Homo sapiens Zinc finger protein 814 (ZNF814) [B7Z6K7]

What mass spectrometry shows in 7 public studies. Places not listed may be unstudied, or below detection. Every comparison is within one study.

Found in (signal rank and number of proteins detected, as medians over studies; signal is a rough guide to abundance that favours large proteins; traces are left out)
- K562 cells — rank 4700 of 6900 (1 study)

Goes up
- EBV infection (2 days) vs uninfected — primary B cells isolated from human peripheral blood and cultured — 1.7x (n=3)
- passage 0 vs day 17 of differentiation — human induced pluripotent stem cells differentiated into keratinocytes in culture — quantified only in Passage 0 (n=5)

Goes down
- day 17 of differentiation vs day 0 — human induced pluripotent stem cells differentiated into keratinocytes in culture — quantified only in Day 0 (n=5)
- 500 nM brequinar (7 days) vs DMSO — human PaTu-8902 pancreatic cancer cells — 1.5x (n=3)
- 5 uM brequinar (7 days) vs DMSO — human PaTu-8902 pancreatic cancer cells — 2.3x (n=3)

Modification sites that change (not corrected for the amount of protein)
- S87 phosphorylation (B7Z6K7): copanlisib (24 h) vs vehicle control (24 h) — human pancreatic ductal adenocarcinoma cells — 1.9x lower (n=3)
- S87 phosphorylation (B7Z6K7): copanlisib plus subasumstat (24 h) vs vehicle control (24 h) — human pancreatic ductal adenocarcinoma cells — 2x lower (n=3)
- S87 phosphorylation (A0A087WWD1): ZNF217 knockout vs wild type — human RC-K8 lymphoma cell clones — 2.4x lower (n=4)
- S87 phosphorylation (A0A087WWD1): 8 days vs 0 min of differentiation — human pluripotent stem cells differentiating into cerebral organoids — 1.8x lower (n=4)